Title: Macaca fascicularis TIP41-like protein (TIPRL)

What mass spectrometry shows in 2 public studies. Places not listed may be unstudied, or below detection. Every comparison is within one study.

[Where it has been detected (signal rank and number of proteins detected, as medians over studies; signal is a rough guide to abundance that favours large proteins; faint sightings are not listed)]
spinal cord  no. 1300 of 5200 (1 study)
cerebral cortex  no. 1300 of 5300 (1 study)

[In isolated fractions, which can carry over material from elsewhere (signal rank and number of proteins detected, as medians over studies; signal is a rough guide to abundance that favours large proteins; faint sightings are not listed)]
cerebral cortex, synaptosomes  no. 1300 of 7900 (1 study)